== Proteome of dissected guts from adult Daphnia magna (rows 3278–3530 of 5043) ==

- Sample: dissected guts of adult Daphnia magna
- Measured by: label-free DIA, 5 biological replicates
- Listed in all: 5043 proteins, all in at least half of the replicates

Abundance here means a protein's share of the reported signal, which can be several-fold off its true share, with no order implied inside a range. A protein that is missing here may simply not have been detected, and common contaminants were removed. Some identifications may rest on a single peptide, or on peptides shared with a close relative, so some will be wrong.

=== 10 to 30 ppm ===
gene	name
APZ42_000407	AP-3 complex subunit mu-1
APZ42_000581	Exocyst complex component 1
APZ42_001089	AP-3 complex subunit mu-1
APZ42_001401	Uncharacterized protein
APZ42_001431	Vitellogenin fused with superoxide dismutase
APZ42_001473	Putative Alpha-1,3-mannosyl-glycoprotein 4-beta-N-acetylglucosaminyltransferase B
APZ42_001490	Uncharacterized protein
APZ42_001527	Putative Beta subunit of Na+/K+ ATPase
APZ42_001841	cGMP-dependent protein kinase
APZ42_002518	Putative 7-dehydrocholesterol reductase
APZ42_002929	SECA_MOTOR_DEAD domain-containing protein
APZ42_003958	Evolutionarily conserved signaling intermediate in Toll pathway, mitochondrial
APZ42_004757	Multiple inositol polyphosphate phosphatase 1
APZ42_005731	Putative Calcium-activated chloride channel regulator 1/sw
APZ42_006983	28S ribosomal protein S7
APZ42_007486	Uncharacterized protein
APZ42_010852	Phosphatidylinositol-3,5-bisphosphate 3-phosphatase
APZ42_010899	Nucleoporin 98-96kD-like protein
APZ42_010952	Peptidyl-prolyl cis-trans isomerase CWC27
APZ42_011180	Guanylate kinase
APZ42_011186	Uncharacterized protein
APZ42_011190	Leucine-zipper transcriptional regulator 1
APZ42_011254	Cohesin subunit SA-1-like protein
APZ42_011343	Rho GTPase-activating protein 1
APZ42_011427	Acylglycerol kinase
APZ42_011558	Nucleoside diphosphate-linked moiety X motif 19
APZ42_011671	GTP-binding protein 1
APZ42_011695	Ubiquitin protein 4A
APZ42_011709	NCBP2-AS2-like protein
APZ42_011928	Putative Gamma-soluble NSF attachment protein
APZ42_012030	Piwi protein 2
APZ42_012109	Coiled-coil domain-containing protein 115
APZ42_012144	Palmitoyltransferase
APZ42_013276	Multivesicular body subunit 12B
APZ42_013395	Fatty-acid amide hydrolase
APZ42_013560	Protein kinase C
APZ42_013877	Neuroblastoma-amplified sequence
APZ42_013893	RNA helicase
APZ42_013899	Ran-specific GTPase-activating protein
APZ42_014019	65 kDa yes-associated protein
APZ42_014489	GC-rich sequence DNA-binding factor
APZ42_014692	Uncharacterized protein
APZ42_014758	Glycerol-3-phosphate transporter
APZ42_014821	Protein IWS1
APZ42_014837	WD repeat-containing protein 26
APZ42_014850	Chitin-binding type-4 domain-containing protein
APZ42_014883	DUF5577 domain-containing protein
APZ42_014884	Beta-N-acetylhexosaminidase
APZ42_015264	Nitric oxide synthase-interacting protein homolog
APZ42_015346	Zinc finger CCCH domain-containing protein 14
APZ42_015612	N-terminal kinase-like protein
APZ42_015686	Putative Obstructor-G
APZ42_015738	Defense protein Hdd11
APZ42_016065	Uncharacterized protein
APZ42_016143	Growth and transformation-dependent protein
APZ42_016449	Metaxin-2
APZ42_016451	2-arachidonoylglycerol hydrolase ABHD12
APZ42_016484	Cullin-3
APZ42_016488	Xylulose kinase
APZ42_016618	Mitogen-activated protein kinase kinase kinase kinase 4
APZ42_016657	Pre-rRNA-processing protein TSR1
APZ42_016996	Thioredoxin-like protein
APZ42_017402	Putative Trans-2-enoyl-CoA reductase, mitochondrial
APZ42_017522	28S ribosomal protein S31, mitochondrial
APZ42_017568	RNA helicase
APZ42_017663	PPIase cyclophilin-type domain-containing protein
APZ42_017838	Arrestin domain-containing protein
APZ42_017945	Uncharacterized protein
APZ42_018095	Piwi protein 2
APZ42_018130	Nuclear RNA export factor 1
APZ42_018144	mRNA-capping enzyme
APZ42_018194	Membrane glycoprotein lig-1
APZ42_018405	Thiamine pyrophosphokinase
APZ42_018632	28S ribosomal protein S7
APZ42_018711	Aquaporin-10
APZ42_018796	GRAM domain-containing protein
APZ42_018819	Uncharacterized protein
APZ42_018829	RB1-inducible coiled-coil protein
APZ42_018920	Cactin
APZ42_018950	Poly(A) polymerase
APZ42_019060	Putative Pre-mRNA cleavage complex 2 protein Pcf11
APZ42_019109	Putative Myosin-XVIIIa
APZ42_019148	Putative Hrp65 protein
APZ42_019376	Guanine nucleotide-binding protein subunit gamma
APZ42_019609	Nuclear pore complex protein Nup88
APZ42_019692	Uncharacterized protein
APZ42_019780	S4 RNA-binding domain-containing protein
APZ42_019817	Eukaryotic translation initiation factor 2D
APZ42_019876	Calcium uniporter protein
APZ42_019953	GPI transamidase component PIG-T
APZ42_019995	CUB domain-containing protein
APZ42_020166	Protein phosphatase 1 regulatory inhibitor subunit 16B
APZ42_020224	Ribosome production factor 2 homolog
APZ42_020228	39S ribosomal protein L30, mitochondrial
APZ42_020290	Dr1-associated corepressor
APZ42_020318	Putative Trafficking protein particle complex subunit 12
APZ42_020395	Helicase ATP-binding domain-containing protein
APZ42_020419	TSC22 domain family, member
APZ42_020460	Ras-related protein Rab-21
APZ42_020463	Glutamyl-tRNA synthetase
APZ42_020515	Synaptojanin-1
APZ42_020558	Tyrosine-protein kinase
APZ42_020609	Protein FAM114A2
APZ42_020652	5'-deoxynucleotidase HDDC2
APZ42_020930	5'-nucleotidase
APZ42_020992	C3H1-type domain-containing protein
APZ42_021139	Leucine carboxyl methyltransferase 1
APZ42_021450	CTD nuclear envelope phosphatase 1
APZ42_021558	Endonuclease/exonuclease/phosphatase family domain-containing protein
APZ42_021687	1-acylglycerol-3-phosphate O-acyltransferase ABHD5
APZ42_021779	tRNA (guanine-N(7)-)-methyltransferase non-catalytic subunit
APZ42_021811	Putative Tetratricopeptide repeat protein 9A
APZ42_021870	Ileal sodium/bile acid cotransporter
APZ42_022010	WD repeat-containing protein 89
APZ42_022060	Putative Zinc finger protein 652
APZ42_022106	Glycosylphosphatidylinositol anchor attachment 1
APZ42_022117	Pleckstrin domain-containing family J member 1
APZ42_022193	Zinc finger protein RP-8
APZ42_022196	Neurochondrin
APZ42_022200	Serine/threonine-protein kinase
APZ42_022262	Serine/threonine-protein kinase N2
APZ42_022467	WD repeat-containing protein
APZ42_022504	Di-domain hemoglobin
APZ42_022679	Choline transporter 1-like protein
APZ42_022785	Calcium-binding mitochondrial carrier protein SCaMC-1
APZ42_022906	Inositol 1,4,5-trisphosphate receptor
APZ42_022952	Uncharacterized protein
APZ42_023033	FHF complex subunit HOOK-interacting protein C-terminal domain-containing protein
APZ42_023057	Polypyrimidine tract-binding protein 2
APZ42_023061	Serine/threonine protein kinase TAO1 alpha
APZ42_023352	Tyrosine-protein phosphatase Lar
APZ42_023581	FAS-associated factor
APZ42_023825	Spalt-like protein
APZ42_023867	Membrane-associated guanylate kinase, WW and PDZ domain-containing protein
APZ42_023983	Monocarboxylate transporter
APZ42_024056	5'-3' exoribonuclease 1
APZ42_024199	DUF1279 domain-containing protein
APZ42_024253	Coiled-coil domain-containing protein 93
APZ42_024281	PPPDE domain-containing protein
APZ42_024495	RNA helicase
APZ42_024519	Ricin B-type lectin domain-containing protein
APZ42_024539	Zinc finger protein Rlf/292/654 TPR repeats domain-containing protein
APZ42_024674	Uncharacterized protein
APZ42_024678	Uncharacterized protein
APZ42_024780	Coiled-coil domain-containing protein
APZ42_024865	3-hydroxyanthranilate 3,4-dioxygenase
APZ42_025032	Phosphatidylinositol-4,5-bisphosphate 4-phosphatase
APZ42_025382	Vav protein
APZ42_025676	ATP-dependent RNA Helicase abstrakt
APZ42_025989	Uncharacterized protein
APZ42_026036	Peroxisomal membrane protein PEX16
APZ42_026040	Alkyl transferase
APZ42_026046	HP domain-containing protein
APZ42_026059	KRR-R motif-containing protein 1
APZ42_026100	Phosphorylase b kinase regulatory subunit
APZ42_026212	Uncharacterized protein
APZ42_026296	Kinase
APZ42_026322	Putative Segment polarity protein dishevelled
APZ42_026381	Armadillo repeat-containing protein 1
APZ42_026446	Kynurenine formamidase
APZ42_026713	Fibrillin-1-like protein
APZ42_026770	Protein FAM49B
APZ42_026777	L-isoaspartate O-methyltransferase domain-containing protein
APZ42_026808	Oxysterol-binding protein
APZ42_026853	WD and tetratricopeptide repeats protein
APZ42_027035	Proteasome-associated protein ECM29
APZ42_027186	Tudor domain-containing protein 7
APZ42_027188	Nucleolar protein 10
APZ42_027299	Tudor domain-containing protein 3
APZ42_027421	Putative Tumor protein D54
APZ42_027879	Carbohydrate sulfotransferase
APZ42_028177	N-acetylserotonin O-methyltransferase protein
APZ42_028403	Plexin-A4
APZ42_028568	Nucleolar protein 11
APZ42_028579	TBC1 domain family member 10A
APZ42_028679	Dentin matrix protein 4
APZ42_028743	uS12 prolyl 3-hydroxylase
APZ42_028863	Cellular retinoic acid-binding protein 2
APZ42_028960	Cyclin-G-associated kinase
APZ42_028987	[Acyl-carrier-protein] S-malonyltransferase
APZ42_029019	Myosin-XVIIIa-like protein
APZ42_029021	Importin subunit alpha
APZ42_029035	COP9 signalosome complex subunit 7a
APZ42_029158	RNA-binding protein
APZ42_029279	Autophagy-related 8a
APZ42_029280	Putative Endoplasmic reticulum-Golgi intermediate compartment protein 2
APZ42_029330	Very-long-chain (3R)-3-hydroxyacyl-CoA dehydratase
APZ42_029355	DNA-directed RNA polymerase
APZ42_029451	UHRF1-binding protein
APZ42_030076	ATP-dependent Helicase brm
APZ42_030253	Beta-1-syntrophin
APZ42_030510	Mitogen-activated protein kinase kinase kinase 4
APZ42_030559	STAS domain-containing protein
APZ42_030784	Hepatoma-derived growth factor
APZ42_030842	Minor histocompatibility protein HA-1
APZ42_030952	Glutathione synthetase
APZ42_030991	Complex III assembly factor LYRM7
APZ42_031535	PITH domain-containing protein 1
APZ42_031770	Gem-associated protein
APZ42_031870	F-spondin
APZ42_032181	WD repeat-containing protein
APZ42_032273	Putative RER1 protein
APZ42_032303	Alpha-galactosidase
APZ42_032409	EF-hand domain-containing family member A2
APZ42_032414	Heterogeneous nuclear ribonucleoprotein L
APZ42_032458	Mitochondrial ornithine transporter
APZ42_032459	Cytochrome P450
APZ42_032514	Ceramide transfer protein
APZ42_032604	Quinone oxidoreductase protein 1
APZ42_032656	Carboxypeptidase B
APZ42_033017	Cap-specific mRNA (nucleoside-2'-O-)-methyltransferase 1
APZ42_033088	Something about silencing protein
APZ42_033183	Type VII secretion system protein EssD-like domain-containing protein
APZ42_033200	RNA exonuclease 4
APZ42_033253	Putative SAFB transcription modulator
APZ42_033303	ADP-ribosylation factor protein 2
APZ42_033653	THO complex subunit 2
APZ42_033666	PP2C domain-containing protein
APZ42_033834	SVWC domain-containing protein
APZ42_034037	Uncharacterized protein
APZ42_034078	Collagen alpha-1(XV) chain-like protein
APZ42_034336	Ubiquitin-associated domain-containing protein 2
APZ42_034345	Syndecan
APZ42_034474	RNA polymerase-associated protein CTR9
APZ42_034581	Endonuclease
EOG090X01NK	Exocyst complex component
EOG090X027A	EOG090X027A
EOG090X02DF	Elongator complex protein 3
EOG090X03AJ	DnaJ subfamily C member
EOG090X058P	EOG090X058P
EOG090X05X9	U3 small nucleolar RNA-associated protein 15 homolog
EOG090X06A5	PCI domain-containing protein 2 homolog
EOG090X06K9	Alpha-1,3-mannosyl-glycoprotein 2-beta-N-acetylglucosaminyltransferase
EOG090X06Q3	EOG090X06Q3
EOG090X07H9	Ribosome biogenesis protein NOP53
EOG090X08JG	Queuine tRNA-ribosyltransferase accessory subunit 2
EOG090X09A7	CCR4-NOT transcription complex subunit 9
EOG090X09DD	Ribosomal RNA-processing protein 4
EOG090X0AKX	Ubiquitin-like-conjugating enzyme ATG3
EOG090X0AR4	tRNA(His) guanylyltransferase
EOG090X0ARU	EOG090X0ARU
EOG090X0CTI	EOG090X0CTI
EOG090X0DE4	39S ribosomal protein L16, mitochondrial
EOG090X0DNW	NADH dehydrogenase [ubiquinone] iron-sulfur protein 4, mitochondrial
EOG090X0DYO	Large ribosomal subunit protein mL44
EOG090X0EEC	EOG090X0EEC
EOG090X0ENV	N-alpha-acetyltransferase 20
EOG090X0F2L	39S ribosomal protein L19, mitochondrial
EOG090X0F7F	EOG090X0F7F
EOG090X0F8M	Protein MAK16 homolog
EOG090X0HJH	Trafficking protein particle complex subunit
EOG090X0IGM	39S ribosomal protein L32, mitochondrial
EOG090X0LKA	DNA-directed RNA polymerase subunit